Proteome of keratin 5-low tumour cells sorted from human luminal breast cancers [1-307 of 4613]

Single-cell suspensions from treatment-naive human luminal breast tumours were lightly fixed, permeabilized and stained for keratin 5, a basal cytokeratin, and for pan-keratin. Small pools of 200 keratin 5-low cells were then sorted directly into lysis buffer for low-input proteomics. These keratin 5-low cells make up the luminal majority of the tumour, as opposed to the basal-like keratin 5-high subpopulation.

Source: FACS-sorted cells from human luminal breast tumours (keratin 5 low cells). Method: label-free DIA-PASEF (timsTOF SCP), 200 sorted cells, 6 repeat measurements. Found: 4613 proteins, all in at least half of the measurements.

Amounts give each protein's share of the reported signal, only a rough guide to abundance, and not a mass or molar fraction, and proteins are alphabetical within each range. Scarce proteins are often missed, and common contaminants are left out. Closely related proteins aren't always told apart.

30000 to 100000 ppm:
- H2AX
- H2BC11

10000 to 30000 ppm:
- H2BC12L
- H3C15
- H4C1
- KRT19
- KRT8
- PPIAL4E

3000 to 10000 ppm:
- ACTB
- AGR2
- ATP5F1A
- ATP5F1B
- EEF1A2
- GAPDH
- H1-0
- H1-4
- H2AC14
- H2AC20
- HNRNPA2B1
- HNRNPU
- HSPA1A
- HSPD1
- HSPE1
- KRT7
- MACROH2A1
- MDH2
- POTEF
- TUBA1B

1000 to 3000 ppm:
- ACTG2
- AHNAK
- AK2
- ANXA2
- ANXA2P2
- ATP5ME
- CANX
- COX4I1
- CS
- CTSD
- DDOST
- DECR1
- DIAPH2
- DSP
- ECHS1
- ECI1
- EXOC2
- FASN
- FBLL1
- FLNB
- GANAB
- GLUD1
- H1-1
- H1-5
- H1-6
- H2AC21
- H2AC25
- H2AZ1
- H2BC15
- HADHB
- HMGB1
- HNRNPA1
- HNRNPA1L2
- HNRNPA3
- HNRNPC
- HNRNPD
- HNRNPH1
- HNRNPH2
- HNRNPK
- HNRNPM
- HNRNPR
- HP1BP3
- HSP90B1
- HSPA5
- HSPA8
- HSPA9
- HSPB1
- IDH2
- LMNA
- MACROH2A2
- MAOB
- MATR3
- MCCC2
- MIF
- MRPL49
- MT-CO2
- MYL12B
- MYL6
- NIPSNAP1
- NME2
- NPM1
- P4HB
- PCBP1
- PCBP3
- PDIA3
- PGRMC2
- PHB1
- PHB2
- PKLR
- PKM
- PLEC
- PPIA
- PPIB
- PRDX2
- PRDX3
- PSAP
- RAB35
- RAB6A
- RAN
- RCC1
- RPL6
- RTN4
- SFPQ
- SLC25A3
- SLC25A5
- SRSF3
- SRSF6
- SRSF7
- TKT
- TPM2
- TPP1
- TRAP1
- TRAPPC9
- TUBA4A
- TUBB
- TUBB2B
- TUBB4A
- TUFM
- UBC
- UQCRC1
- UQCRFS1P1
- VDAC1
- VDAC2
- VIM
- YWHAZ

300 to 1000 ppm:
- ABCD3
- ACADM
- ACADSB
- ACADVL
- ACO2
- ACOT2
- ACTBL2
- AIFM1
- AK4
- AKR7A2
- ALDH2
- ALDH4A1
- ALDH6A1
- ALDOA
- ARL6IP5
- ATP1B1
- ATP5F1C
- ATP5F1D
- ATP5MF
- ATP5MG
- ATP5PB
- ATP5PD
- ATP5PO
- BLMH
- CALM1
- CALR
- CKMT1A
- CLTC
- CNDP2
- COX5A
- COX5B
- COX6B1
- COX6C
- COX7A2
- CRYZ
- CYB5A
- CYB5R1
- DCXR
- DDX17
- DDX39B
- DDX5
- DHX9
- DKC1
- DLD
- DNM2
- ECE1
- EEF1A1
- EEF2
- EFTUD2
- ENO1
- EPPK1
- ERP29
- ETFB
- ETHE1
- EZR
- FBL
- FBLN1
- FH
- GOT2
- GSN
- HADHA
- HBA1
- HK1
- HMGB3
- HNRNPAB
- HNRNPDL
- HNRNPF
- HNRNPL
- HOOK3
- HSD17B10
- HSP90AA1
- HSP90AB1
- ILF2
- ILF3
- IVD
- LAMP1
- LDHA
- LDHB
- LMAN1
- LMNB1
- LMNB2
- LRPPRC
- LYPLA1
- MAOA
- MLEC
- MRTO4
- MTCH2
- MYH10
- MYH9
- NCL
- NDUFA13
- NDUFA4
- NDUFA9
- NDUFS3
- NDUFV2
- NIPSNAP2
- NONO
- NOP56
- NOP58
- NUP160
- PARK7
- PDIA6
- PGK1
- PMPCB
- PRDX1
- PRDX5
- PRKCSH
- PRKDC
- RAB11A
- RAB11B
- RAB1A
- RAB7A
- RAC2
- RBBP4
- RBBP7
- RBM33
- RHOA
- RNPS1
- RPL12
- RPL13
- RPL15
- RPL18
- RPL22
- RPL23
- RPL23A
- RPL24
- RPL27A
- RPL3
- RPL36
- RPL4
- RPL7
- RPL7A
- RPN1
- RPS15A
- RPS18
- RPS2
- RPS25
- RPS3
- RPS3A
- RPS4X
- RPS5
- RPS8
- RPS9
- SAP18
- SCCPDH
- SCO1
- SCP2
- SDHB
- SLC26A6
- SLIRP
- SNRPD3
- SNRPF
- SNRPGP15
- SNU13
- SQOR
- SRSF2
- SSBP1
- SSR1
- SSR4
- SUCLG2
- TMED10
- TMED9
- TPI1
- TST
- TUBA3C
- TUBB4B
- TXN
- U2AF1L5
- UQCR10
- UQCRC2
- UQCRH
- VCP
- XRCC5
- XRCC6

The luminal epithelial keratins KRT8, KRT19 and KRT7 rank near the top, together with the luminal secretory protein AGR2, which fits a luminal-type tumour cell population. Histones dominate the upper ranks, as is common when few fixed cells are digested directly. With such small inputs only the more abundant proteins are measured reliably. The six replicates are technical repeats, not separate patients.